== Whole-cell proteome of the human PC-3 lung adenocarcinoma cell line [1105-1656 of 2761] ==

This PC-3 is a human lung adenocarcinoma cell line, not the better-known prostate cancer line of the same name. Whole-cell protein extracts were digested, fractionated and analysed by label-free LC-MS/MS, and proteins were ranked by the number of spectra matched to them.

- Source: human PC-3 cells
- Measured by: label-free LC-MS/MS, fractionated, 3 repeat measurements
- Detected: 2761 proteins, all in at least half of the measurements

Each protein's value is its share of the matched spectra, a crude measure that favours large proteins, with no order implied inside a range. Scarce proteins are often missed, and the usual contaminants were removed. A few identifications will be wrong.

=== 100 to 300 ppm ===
ATP-binding cassette sub-family D member 3 (ABCD3); sn-1-specific diacylglycerol lipase ABHD11 (ABHD11); Abl interactor 1 (ABI1); Short/branched chain specific acyl-CoA dehydrogenase, mitochondrial (ACADSB); Arf-GAP with coiled-coil, ANK repeat and PH domain-containing protein 2 (ACAP2); Apoptotic chromatin condensation inducer in the nucleus (ACIN1); Cytosolic acyl coenzyme A thioester hydrolase (ACOT7); Acetyl-coenzyme A synthetase, cytoplasmic (ACSS2).
Actin-related protein 3 (ACTR3); Disintegrin and metalloproteinase domain-containing protein 10 (ADAM10); Activity-dependent neuroprotector homeobox protein (ADNP); Adenylosuccinate synthetase isozyme 2 (ADSS2); Mitochondrial inner membrane m-AAA protease component AFG3L2 (AFG3L2); Arf-GAP domain and FG repeat-containing protein 1 (AGFG1); Protein ELYS (AHCTF1); Adenylate kinase 2, mitochondrial (AK2).
Aldo-keto reductase family 1 member B10 (AKR1B10); Aldo-keto reductase family 1 member C3 (AKR1C3); Delta-aminolevulinic acid dehydratase (ALAD); 4-trimethylaminobutyraldehyde dehydrogenase (ALDH9A1); THO complex subunit 4 (ALYREF); Ankyrin repeat and KH domain-containing protein 1 (ANKHD1); Acidic leucine-rich nuclear phosphoprotein 32 family member B (ANP32B); Acidic leucine-rich nuclear phosphoprotein 32 family member E (ANP32E).
Annexin A3 (ANXA3); AP-1 complex subunit mu-2 (AP1M2); Amyloid-beta precursor protein (APP); ADP-ribosylation factor 6 (ARF6); ADP-ribosylation factor GTPase-activating protein 2 (ARFGAP2); Brefeldin A-inhibited guanine nucleotide-exchange protein 2 (ARFGEF2); Arfaptin-1 (ARFIP1); Rho GTPase-activating protein 35 (ARHGAP35).
Rho GDP-dissociation inhibitor 2 (ARHGDIB); AT-rich interactive domain-containing protein 1A (ARID1A); ADP-ribosylation factor-like protein 3 (ARL3); Actin-related protein 2/3 complex subunit 1A (ARPC1A); Actin-related protein 2/3 complex subunit 1B (ARPC1B); Actin-related protein 2/3 complex subunit 4 (ARPC4); Endoplasmic reticulum transmembrane helix translocase (ATP13A1); V-type proton ATPase subunit D (ATP6V1D).
Bcl-2-associated transcription factor 1 (BCLAF1); Biliverdin reductase A (BLVRA); 3'(2'),5'-bisphosphate nucleotidase 1 (BPNT1); Basigin (BSG); eIF5-mimic protein 2 (BZW1); Calcium-binding protein 39 (CAB39); Calcium-binding protein 39-like (CAB39L); Caveolin-1 (CAV1).
Chromobox protein homolog 1 (CBX1); Chromobox protein homolog 5 (CBX5); Coiled-coil and C2 domain-containing protein 1A (CC2D1A); CD9 antigen (CD9); Hsp90 co-chaperone Cdc37 (CDC37); Cell division control protein 42 homolog (CDC42); Cyclin-dependent kinase 2 (CDK2); Ceramide transfer protein (CERT1).
Charged multivesicular body protein 4b (CHMP4B); Cysteine and histidine-rich domain-containing protein 1 (CHORDC1); Cold-inducible RNA-binding protein (CIRBP); Creatine kinase B-type (CKB); Claudin-3 (CLDN3); ATP-dependent clpX-like chaperone, mitochondrial (CLPX); UMP-CMP kinase (CMPK1); 2',3'-cyclic-nucleotide 3'-phosphodiesterase (CNP).
Conserved oligomeric Golgi complex subunit 2 (COG2); COP9 signalosome complex subunit 6 (COPS6); Coatomer subunit zeta-1 (COPZ1); Cytochrome c oxidase subunit 4 isoform 1, mitochondrial (COX4I1); Cleavage and polyadenylation specificity factor subunit 7 (CPSF7); Carnitine O-palmitoyltransferase 2, mitochondrial (CPT2); Casein kinase I isoform alpha (CSNK1A1); Casein kinase II subunit alpha' (CSNK2A2).
Cleavage stimulation factor subunit 2 (CSTF2); Cleavage stimulation factor subunit 3 (CSTF3); Cystathionine gamma-lyase (CTH); Catenin beta-1 (CTNNB1); NADH-cytochrome b5 reductase 3 (CYB5R3); Dolichyl-diphosphooligosaccharide--protein glycosyltransferase subunit DAD1 (DAD1); Dystroglycan 1 (DAG1); Small ribosomal subunit protein mS29 (DAP3).
Aspartate--tRNA ligase, mitochondrial (DARS2); DAZ-associated protein 1 (DAZAP1); m7GpppX diphosphatase (DCPS); DCN1-like protein 1 (DCUN1D1); Putative hydrolase DDAH2 (DDAH2); Probable ATP-dependent RNA helicase DDX23 (DDX23); 2,4-dienoyl-CoA reductase [(3E)-enoyl-CoA-producing], mitochondrial (DECR1); Deoxyribose-phosphate aldolase (DERA).
DNA fragmentation factor subunit alpha (DFFA); Exosome complex exonuclease RRP44 (DIS3); Dihydrolipoyllysine-residue succinyltransferase component of 2-oxoglutarate dehydrogenase complex, mitochondrial (DLST); Dynein axonemal assembly factor 5 (DNAAF5); DnaJ homolog subfamily A member 3, mitochondrial (DNAJA3); DnaJ homolog subfamily B member 1 (DNAJB1); DnaJ homolog subfamily C member 7 (DNAJC7); DnaJ homolog subfamily C member 9 (DNAJC9).
Deoxynucleotidyltransferase terminal-interacting protein 2 (DNTTIP2); Developmentally-regulated GTP-binding protein 1 (DRG1); Thymidylate kinase (DTYMK); Cytoplasmic dynein 1 light intermediate chain 1 (DYNC1LI1); Cytoplasmic dynein 1 light intermediate chain 2 (DYNC1LI2); Probable rRNA-processing protein EBP2 (EBNA1BP2); 3-beta-hydroxysteroid-Delta(8),Delta(7)-isomerase (EBP); Enhancer of mRNA-decapping protein 4 (EDC4).
Eukaryotic translation elongation factor 1 epsilon-1 (EEF1E1); EF-hand domain-containing protein D1 (EFHD1); Translation initiation factor eIF2B subunit delta (EIF2B4); Eukaryotic translation initiation factor 2 subunit 2 (EIF2S2); Eukaryotic translation initiation factor 3 subunit F (EIF3F); Eukaryotic translation initiation factor 4E (EIF4E); Eukaryotic translation initiation factor 4 gamma 3 (EIF4G3); Eukaryotic translation initiation factor 4H (EIF4H).
Epsin-1 (EPN1); S-formylglutathione hydrolase (ESD); Epithelial splicing regulatory protein 1 (ESRP1); Persulfide dioxygenase ETHE1, mitochondrial (ETHE1); Exocyst complex component 3 (EXOC3); Exocyst complex component 7 (EXOC7); Exosome complex component RRP4 (EXOSC2); Protein FAM83H (FAM83H).
Protein FAM98B (FAM98B); FAST kinase domain-containing protein 5, mitochondrial (FASTKD5); Squalene synthase (FDFT1); Pre-mRNA 3'-end-processing factor FIP1 (FIP1L1); Peptidyl-prolyl cis-trans isomerase FKBP3 (FKBP3); Peptidyl-prolyl cis-trans isomerase FKBP9 (FKBP9); Protein flightless-1 homolog (FLII); Fibronectin type III domain-containing protein 3B (FNDC3B).
Protein farnesyltransferase/geranylgeranyltransferase type-1 subunit alpha (FNTA); Follistatin-related protein 1 (FSTL1); FYVE and coiled-coil domain-containing protein 1 (FYCO1); UAP56-interacting factor (FYTTD1); Cyclin-G-associated kinase (GAK); Transcriptional repressor p66-alpha (GATAD2A); Glutamine amidotransferase-like class 1 domain-containing protein 3, mitochondrial (GATD3); Lysophospholipase D GDPD3 (GDPD3).
Golgi to ER traffic protein 4 homolog (GET4); Lactoylglutathione lyase (GLO1); Glutaredoxin-3 (GLRX3); Guanine nucleotide-binding protein G(i) subunit alpha-3 (GNAI3); Guanine nucleotide-binding protein G(I)/G(S)/G(T) subunit beta-2 (GNB2); Glucosamine-6-phosphate deaminase 1 (GNPDA1); Gephyrin (GPHN); COP9 signalosome complex subunit 1 (GPS1).
Glutathione S-transferase omega-1 (GSTO1); General transcription factor IIF subunit 1 (GTF2F1); Glycogenin-1 (GYG1); Histone H2A.Z (H2AZ1); Very-long-chain (3R)-3-hydroxyacyl-CoA dehydratase 2 (HACD2); Hydroxyacylglutathione hydrolase, mitochondrial (HAGH); Histidine--tRNA ligase, cytoplasmic (HARS1); Histone acetyltransferase type B catalytic subunit (HAT1).
Histone deacetylase 1 (HDAC1); Histone deacetylase 2 (HDAC2); Haloacid dehalogenase-like hydrolase domain-containing 5 (HDHD5); HEAT repeat-containing protein 1 (HEATR1); HEAT repeat-containing protein 5A (HEATR5A); Heme-binding protein 1 (HEBP1); Heme-binding protein 2 (HEBP2); Beta-hexosaminidase subunit alpha (HEXA).
Protein HEXIM1 (HEXIM1); Hepatocyte growth factor-regulated tyrosine kinase substrate (HGS); 3-hydroxyisobutyryl-CoA hydrolase, mitochondrial (HIBCH); Hypoxia-inducible factor 1-alpha inhibitor (HIF1AN); HLA class I histocompatibility antigen, B alpha chain (HLA-B); Heme oxygenase 2 (HMOX2); Heterogeneous nuclear ribonucleoprotein L-like (HNRNPLL); Protein Hook homolog 3 (HOOK3).
Hypoxanthine-guanine phosphoribosyltransferase (HPRT1); Isopentenyl-diphosphate Delta-isomerase 1 (IDI1); Inverted formin-2 (INF2); Integrator complex subunit 3 (INTS3); Interferon regulatory factor 2-binding protein 2 (IRF2BP2); Immunity-related GTPase family Q protein (IRGQ); Integrin alpha-V (ITGAV); Lysine-specific histone demethylase 1A (KDM1A).
Kinesin-like protein KIF11 (KIF11); Kinesin-like protein KIF13B (KIF13B); Kinesin-like protein KIF2A (KIF2A); Kinesin light chain 1 (KLC1); Importin subunit alpha-3 (KPNA4); LINE-1 retrotransposable element ORF1 protein (L1RE1); Laminin subunit beta-2 (LAMB2); Laminin subunit gamma-2 (LAMC2).
La-related protein 4 (LARP4); Delta(14)-sterol reductase LBR (LBR); DNA ligase 1 (LIG1); Protein lin-7 homolog C (LIN7C); VIP36-like protein (LMAN2L); Phosphatidate phosphatase LPIN1 (LPIN1); Protein LSM14 homolog A (LSM14A); Lipolysis-stimulated lipoprotein receptor (LSR).
Putative RNA-binding protein Luc7-like 2 (LUC7L2); Luc7-like protein 3 (LUC7L3); Lysophospholipase-like protein 1 (LYPLAL1); Cation-dependent mannose-6-phosphate receptor (M6PR); Alpha-mannosidase 2 (MAN2A1); Microtubule-associated protein 2 (MAP2); Dual specificity mitogen-activated protein kinase kinase 1 (MAP2K1); Dual specificity mitogen-activated protein kinase kinase 2 (MAP2K2).
Mitogen-activated protein kinase 13 (MAPK13); Mitogen-activated protein kinase 14 (MAPK14); Muscleblind-like protein 1 (MBNL1); NAD-dependent malic enzyme, mitochondrial (ME2); LRP chaperone MESD (MESD); Corrinoid adenosyltransferase MMAB (MMAB); Methylmalonyl-CoA mutase, mitochondrial (MMUT); Mannosyl-oligosaccharide glucosidase (MOGS).
Mortality factor 4-like protein 1 (MORF4L1); Large ribosomal subunit protein uL13m (MRPL13); Large ribosomal subunit protein uL4m (MRPL4); Small ribosomal subunit protein mS31 (MRPS31); Ribosome-recycling factor, mitochondrial (MRRF); Mitochondrial carrier homolog 2 (MTCH2); Bifunctional methylenetetrahydrofolate dehydrogenase/cyclohydrolase, mitochondrial (MTHFD2); MYG1 exonuclease (MYG1).
Myosin light polypeptide 6 (MYL6); Unconventional myosin-XVIIIa (MYO18A); N-alpha-acetyltransferase 10 (NAA10); N-alpha-acetyltransferase 50 (NAA50); Nicotinamide phosphoribosyltransferase (NAMPT); NAD(P)H-hydrate epimerase (NAXE); Condensin complex subunit 1 (NCAPD2); Condensin complex subunit 3 (NCAPG).
Nuclear cap-binding protein subunit 1 (NCBP1); Protein NDRG2 (NDRG2); NADH dehydrogenase [ubiquinone] iron-sulfur protein 2, mitochondrial (NDUFS2); NADH dehydrogenase [ubiquinone] iron-sulfur protein 3, mitochondrial (NDUFS3); NADH dehydrogenase [ubiquinone] flavoprotein 1, mitochondrial (NDUFV1); Nectin-2 (NECTIN2); Negative elongation factor C/D (NELFCD); Na(+)/H(+) exchange regulatory cofactor NHE-RF1 (NHERF1).
NIF3-like protein 1 (NIF3L1); Protein NipSnap homolog 1 (NIPSNAP1); Omega-amidase NIT2 (NIT2); Neuroplastin (NPTN); NAD(P)H dehydrogenase [quinone] 1 (NQO1); Cancer-related nucleoside-triphosphatase (NTPCR); Nuclear migration protein nudC (NUDC); NudC domain-containing protein 1 (NUDCD1).
U8 snoRNA-decapping enzyme (NUDT16); Cleavage and polyadenylation specificity factor subunit 5 (NUDT21); Nucleoporin NUP35 (NUP35); Nucleoporin Nup43 (NUP43); Nucleoporin p54 (NUP54); Nuclear pore complex protein Nup85 (NUP85); Nuclear pore complex protein Nup88 (NUP88); Obscurin-like protein 1 (OBSL1).
OCIA domain-containing protein 1 (OCIAD1); Optineurin (OPTN); Oxysterol-binding protein 1 (OSBP); Oxysterol-binding protein-related protein 8 (OSBPL8); Ubiquitin thioesterase otulin (OTULIN); RNA polymerase II-associated factor 1 homolog (PAF1); Platelet-activating factor acetylhydrolase IB subunit beta (PAFAH1B1); Platelet-activating factor acetylhydrolase IB subunit alpha2 (PAFAH1B2).
Platelet-activating factor acetylhydrolase IB subunit alpha1 (PAFAH1B3); Polyadenylate-binding protein-interacting protein 1 (PAIP1); PRKC apoptosis WT1 regulator protein (PAWR); 28 kDa heat- and acid-stable phosphoprotein (PDAP1); Programmed cell death protein 6 (PDCD6); 2',5'-phosphodiesterase 12 (PDE12); Pyruvate dehydrogenase E1 component subunit alpha, somatic form, mitochondrial (PDHA1); PDZ and LIM domain protein 5 (PDLIM5).
Pyridoxal-dependent decarboxylase domain-containing protein 1 (PDXDC1); ATP-dependent 6-phosphofructokinase, platelet type (PFKP); 6-phosphogluconolactonase (PGLS); GPI-anchor transamidase component PIGS (PIGS); Pirin (PIR); Presequence protease, mitochondrial (PITRM1); 5'-3' exonuclease PLD3 (PLD3); Perilipin-3 (PLIN3).
Podocalyxin (PODXL); DNA polymerase delta catalytic subunit (POLD1); DNA-directed RNA polymerase II subunit RPB2 (POLR2B); Serum paraoxonase/arylesterase 2 (PON2); Protein phosphatase 1A (PPM1A); Protein phosphatase 1F (PPM1F); Serine/threonine-protein phosphatase PP1-beta catalytic subunit (PPP1CB); Protein phosphatase 1 regulatory subunit 7 (PPP1R7).
Serine/threonine-protein phosphatase 2A 55 kDa regulatory subunit B alpha isoform (PPP2R2A); Serine/threonine-protein phosphatase 4 regulatory subunit 1 (PPP4R1); Serine/threonine-protein phosphatase 6 regulatory subunit 1 (PPP6R1); Peroxiredoxin-5, mitochondrial (PRDX5); Protein arginine N-methyltransferase 5 (PRMT5); U4/U6 small nuclear ribonucleoprotein Prp4 (PRPF4); Pre-mRNA-processing factor 40 homolog A (PRPF40A); Peroxiredoxin-like 2A (PRXL2A).
Prosaposin (PSAP); Proteasome subunit alpha type-1 (PSMA1); Proteasome subunit alpha type-4 (PSMA4); Proteasome subunit alpha type-5 (PSMA5); Proteasome subunit beta type-2 (PSMB2); Proteasome subunit beta type-6 (PSMB6); 26S proteasome regulatory subunit 6B (PSMC4); 26S proteasome non-ATPase regulatory subunit 5 (PSMD5).
26S proteasome non-ATPase regulatory subunit 8 (PSMD8); Proteasome activator complex subunit 1 (PSME1); Proteasome activator complex subunit 2 (PSME2); Proteasome activator complex subunit 3 (PSME3); Phosphoserine phosphatase (PSPH); Prostaglandin E synthase (PTGES); Prostaglandin reductase 2 (PTGR2); Serine/threonine-protein phosphatase 2A activator (PTPA).
Tyrosine-protein phosphatase non-receptor type 23 (PTPN23); Pumilio homolog 1 (PUM1); Transcriptional activator protein Pur-alpha (PURA); Pyrroline-5-carboxylate reductase 1, mitochondrial (PYCR1); Dihydropteridine reductase (QDPR); KH domain-containing RNA-binding protein QKI (QKI); Ras-related protein Rab-1B (RAB1B); Ras-related protein Rab-25 (RAB25).
Rab3 GTPase-activating protein non-catalytic subunit (RAB3GAP2); Ras-related protein Rab-4A (RAB4A); Ras-related protein Rab-5B (RAB5B); Rab GTPase-activating protein 1 (RABGAP1); Ras-related protein Ral-B (RALB); Ras-specific guanine nucleotide-releasing factor RalGPS2 (RALGPS2); Ran-specific GTPase-activating protein (RANBP1); Ras-related protein Rap-1b (RAP1B).
Rap1 GTPase-GDP dissociation stimulator 1 (RAP1GDS1); RNA-binding protein 15 (RBM15); RNA-binding protein 25 (RBM25); RNA-binding protein 47 (RBM47); Regulator of chromosome condensation (RCC1); Retinol dehydrogenase 13 (RDH13); RalBP1-associated Eps domain-containing protein 1 (REPS1); Replication factor C subunit 3 (RFC3).
Transforming protein RhoA (RHOA); Regulator of microtubule dynamics protein 3 (RMDN3); Large ribosomal subunit protein uL16 (RPL10); Large ribosomal subunit protein uL5 (RPL11); Large ribosomal subunit protein eL14 (RPL14); Large ribosomal subunit protein eL19 (RPL19); Large ribosomal subunit protein uL23 (RPL23A); Large ribosomal subunit protein eL27 (RPL27).
Large ribosomal subunit protein eL8 (RPL7A); Large ribosomal subunit protein uL2 (RPL8); Regulation of nuclear pre-mRNA domain-containing protein 1B (RPRD1B); Small ribosomal subunit protein eS12 (RPS12); Small ribosomal subunit protein uS11 (RPS14); Small ribosomal subunit protein uS19 (RPS15); Small ribosomal subunit protein uS8 (RPS15A); Small ribosomal subunit protein uS9 (RPS16).
Small ribosomal subunit protein uS13 (RPS18); Small ribosomal subunit protein uS7 (RPS5); Small ribosomal subunit protein eS6 (RPS6); RNA 3'-terminal phosphate cyclase (RTCA); Protein S100-P (S100P); Phosphatidylinositol-3-phosphatase SAC1 (SACM1L); Scaffold attachment factor B1 (SAFB); Small COPII coat GTPase SAR1A (SAR1A).
Spliceosome associated factor 3, U4/U6 recycling protein (SART3); Protein SCAF11 (SCAF11); Stearoyl-CoA desaturase 5 (SCD5); Sterol carrier protein 2 (SCP2); SCY1-like protein 2 (SCYL2); Syndecan-4 (SDC4); Succinate dehydrogenase [ubiquinone] iron-sulfur subunit, mitochondrial (SDHB); Signal peptidase complex catalytic subunit SEC11A (SEC11A).
Protein transport protein Sec23A (SEC23A); SEC23-interacting protein (SEC23IP); Protein transport protein Sec24A (SEC24A); Protein sel-1 homolog 1 (SEL1L); Selenide, water dikinase 1 (SEPHS1); Leukocyte elastase inhibitor (SERPINB1); Sideroflexin-1 (SFXN1); Sphingosine-1-phosphate lyase 1 (SGPL1).
Small glutamine-rich tetratricopeptide repeat-containing protein alpha (SGTA); Endophilin-A2 (SH3GL1); Protein Shroom3 (SHROOM3); Shootin-1 (SHTN1); Signal-induced proliferation-associated 1-like protein 1 (SIPA1L1); Superkiller complex protein 3 (SKIC3); S-phase kinase-associated protein 1 (SKP1); Monocarboxylate transporter 1 (SLC16A1).
Electrogenic aspartate/glutamate antiporter SLC25A13, mitochondrial (SLC25A13); ADP/ATP translocase 3 (SLC25A6); Sodium-coupled neutral amino acid symporter 2 (SLC38A2); Schlafen family member 5 (SLFN5); SWI/SNF-related matrix-associated actin-dependent regulator of chromatin subfamily A member 5 (SMARCA5); Synaptosomal-associated protein 23 (SNAP23); U5 small nuclear ribonucleoprotein 40 kDa protein (SNRNP40); U1 small nuclear ribonucleoprotein A (SNRPA).
U2 small nuclear ribonucleoprotein A' (SNRPA1); Sorbitol dehydrogenase (SORD); Sortilin (SORT1); Kunitz-type protease inhibitor 1 (SPINT1); Spermidine synthase (SRM); Signal recognition particle subunit SRP54 (SRP54); Signal recognition particle receptor subunit alpha (SRPRA); Serine/arginine-rich splicing factor 10 (SRSF10).
Serine/arginine-rich splicing factor 5 (SRSF5); Serine/arginine-rich splicing factor 7 (SRSF7); Translocon-associated protein subunit alpha (SSR1); Translocon-associated protein subunit gamma (SSR3); Hsc70-interacting protein (ST13); Signal transducing adapter molecule 1 (STAM); START domain-containing protein 10 (STARD10); Signal transducer and activator of transcription 3 (STAT3).
Serine/threonine-protein kinase 26 (STK26); Stathmin (STMN1); Syntaxin-12 (STX12); Syntaxin-7 (STX7); Succinate--CoA ligase [ADP-forming] subunit beta, mitochondrial (SUCLA2); Succinate--CoA ligase [ADP/GDP-forming] subunit alpha, mitochondrial (SUCLG1); Inactive C-alpha-formylglycine-generating enzyme 2 (SUMF2); Small ubiquitin-related modifier 3 (SUMO3).
SUN domain-containing protein 1 (SUN1); Transcription elongation factor SPT5 (SUPT5H); Transcription elongation factor SPT6 (SUPT6H); Synaptophysin-like protein 1 (SYPL1); Deoxyribonuclease TATDN1 (TATDN1); F-box-like/WD repeat-containing protein TBL1XR1 (TBL1XR1); Testin (TES); Transcription factor A, mitochondrial (TFAM).
Trans-Golgi network integral membrane protein 2 (TGOLN2); THO complex subunit 6 (THOC6); Nucleolysin TIAR (TIAL1); Tight junction protein ZO-3 (TJP3); Transmembrane 9 superfamily member 3 (TM9SF3); Calcium load-activated calcium channel (TMCO1); Transmembrane emp24 domain-containing protein 2 (TMED2); Transmembrane emp24 domain-containing protein 4 (TMED4).
Transmembrane emp24 domain-containing protein 9 (TMED9); Putative divalent cation/proton antiporter TMEM165 (TMEM165); Transmembrane protein 245 (TMEM245); Transmembrane protein 41B (TMEM41B); Thiol S-methyltransferase TMT1A (TMT1A); Transportin-3 (TNPO3); Mitochondrial import receptor subunit TOM22 homolog (TOMM22); Tumor protein D53 (TPD52L1).
Tripeptidyl-peptidase 2 (TPP2); Transformer-2 protein homolog alpha (TRA2A); Transformer-2 protein homolog beta (TRA2B); Translocating chain-associated membrane protein 1 (TRAM1); Triple functional domain protein (TRIO); tRNA methyltransferase 10 homolog C (TRMT10C); tRNA (adenine(58)-N(1))-methyltransferase non-catalytic subunit TRM6 (TRMT6); Pseudouridylate synthase TRUB1 (TRUB1).
TSC22 domain family protein 2 (TSC22D2); Elongation factor Ts, mitochondrial (TSFM); Twinfilin-2 (TWF2); Alpha-taxilin (TXLNA); Splicing factor U2AF 35 kDa subunit (U2AF1); U2 snRNP-associated SURP motif-containing protein (U2SURP); Ubiquitin-like modifier-activating enzyme 5 (UBA5); Ubiquitin-associated protein 2 (UBAP2).
Ubiquitin-conjugating enzyme E2 Z (UBE2Z); Ubiquitin domain-containing protein UBFD1 (UBFD1); Ubiquilin-2 (UBQLN2); Ubiquilin-4 (UBQLN4); Ubiquitin carboxyl-terminal hydrolase isozyme L3 (UCHL3); Ubiquitin carboxyl-terminal hydrolase isozyme L5 (UCHL5); Ubiquitin recognition factor in ER-associated degradation protein 1 (UFD1); Ubiquitin carboxyl-terminal hydrolase 10 (USP10).
Ubiquitin carboxyl-terminal hydrolase 24 (USP24); Vesicle-associated membrane protein-associated protein B/C (VAPB); Non-selective voltage-gated ion channel VDAC3 (VDAC3); Vimentin (VIM); Vacuolar protein sorting-associated protein 18 homolog (VPS18); Vacuolar protein sorting-associated protein 45 (VPS45); Vacuolar protein sorting-associated protein VTA1 homolog (VTA1); Actin-binding protein WASF2 (WASF2).
WW domain-binding protein 11 (WBP11); Serine/threonine-protein kinase WNK1 (WNK1); Y-box-binding protein 3 (YBX3); Synaptobrevin homolog YKT6 (YKT6); ATP-dependent zinc metalloprotease YME1L1 (YME1L1); YTH domain-containing family protein 1 (YTHDF1); YTH domain-containing family protein 2 (YTHDF2); 14-3-3 protein eta (YWHAH).
DBIRD complex subunit ZNF326 (ZNF326); Zinc finger protein ZPR1 (ZPR1); Centromere/kinetochore protein zw10 homolog (ZW10); Zinc finger ZZ-type and EF-hand domain-containing protein 1 (ZZEF1).

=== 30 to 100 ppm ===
A-kinase anchor protein 8-like (AKAP8L); Annexin A9 (ANXA9); Ubiquitin-like-conjugating enzyme ATG3 (ATG3); Sodium/potassium-transporting ATPase subunit beta-1 (ATP1B1); V-type proton ATPase subunit S1 (ATP6AP1); Bcl-2-like protein 13 (BCL2L13); Bromodomain-containing protein 4 (BRD4); Histone-arginine methyltransferase CARM1 (CARM1); MICOS complex subunit MIC19 (CHCHD3); Anamorsin (CIAPIN1); CWF19-like protein 1 (CWF19L1); ATP-dependent RNA helicase DDX39A (DDX39A); EF-hand domain-containing protein D2 (EFHD2); Translation initiation factor eIF2B subunit alpha (EIF2B1); Epidermal growth factor receptor substrate 15-like 1 (EPS15L1); Exocyst complex component 6B (EXOC6B); GRB10-interacting GYF protein 2 (GIGYF2).
Glutamine synthetase (GLUL); Mannose-1-phosphate guanylyltransferase regulatory subunit alpha (GMPPA); Golgi membrane protein 1 (GOLM1); G-rich sequence factor 1 (GRSF1); Huntingtin-interacting protein 1-related protein (HIP1R); Heat shock factor protein 1 (HSF1); Cation-independent mannose-6-phosphate receptor (IGF2R); Lysine-specific demethylase 3B (KDM3B); La-related protein 4B (LARP4B); Endoplasmic reticulum mannosyl-oligosaccharide 1,2-alpha-mannosidase (MAN1B1); S-adenosylmethionine synthase isoform type-2 (MAT2A); Large ribosomal subunit protein mL44 (MRPL44); NBAS subunit of NRZ tethering complex (NBAS); Nuclear receptor corepressor 2 (NCOR2); Nicastrin (NCSTN); Serine/threonine-protein kinase Nek7 (NEK7); ADP-sugar pyrophosphatase (NUDT5).
Nuclear RNA export factor 1 (NXF1); Pyruvate carboxylase, mitochondrial (PC); Programmed cell death protein 10 (PDCD10); Pleckstrin homology domain-containing family A member 7 (PLEKHA7); DNA-directed RNA polymerases I and III subunit RPAC1 (POLR1C); Proline-rich protein PRCC (PRCC); Protein kinase C iota type (PRKCI); U4/U6 small nuclear ribonucleoprotein Prp3 (PRPF3); 26S proteasome non-ATPase regulatory subunit 10 (PSMD10); Proteasome activator complex subunit 4 (PSME4); Small ribosomal subunit protein mS39 (PTCD3); Transcriptional regulator protein Pur-beta (PURB); Partner of Y14 and mago (PYM1); Ras-related protein Rab-18 (RAB18); Ras-related protein Rab-43 (RAB43); Rab-like protein 6 (RABL6); mRNA export factor RAE1 (RAE1).
Transcription factor p65 (RELA); RAB7A-interacting MON1-CCZ1 complex subunit 1 (RIMOC1); Regulator of microtubule dynamics protein 1 (RMDN1); Replication protein A 32 kDa subunit (RPA2); Large ribosomal subunit protein uL14 (RPL23); Regulation of nuclear pre-mRNA domain-containing protein 2 (RPRD2); Ribosomal protein S6 kinase alpha-3 (RPS6KA3); Remodeling and spacing factor 1 (RSF1); 45 kDa calcium-binding protein (SDF4); Protein transport protein Sec24D (SEC24D); Small acidic protein (SMAP); Superoxide dismutase [Cu-Zn] (SOD1); Kunitz-type protease inhibitor 2 (SPINT2); Sepiapterin reductase (SPR); Serine palmitoyltransferase 1 (SPTLC1); Dolichyl-diphosphooligosaccharide--protein glycosyltransferase subunit STT3B (STT3B); Transforming acidic coiled-coil-containing protein 1 (TACC1).
Transcription elongation factor A protein 1 (TCEA1); Transmembrane emp24 domain-containing protein 5 (TMED5); Pachytene checkpoint protein 2 homolog (TRIP13); Thioredoxin (TXN); Uroplakin-2 (UPK2); Vesicle-associated membrane protein-associated protein A (VAPA); Transcriptional repressor protein YY1 (YY1); Zinc finger CCCH domain-containing protein 4 (ZC3H4).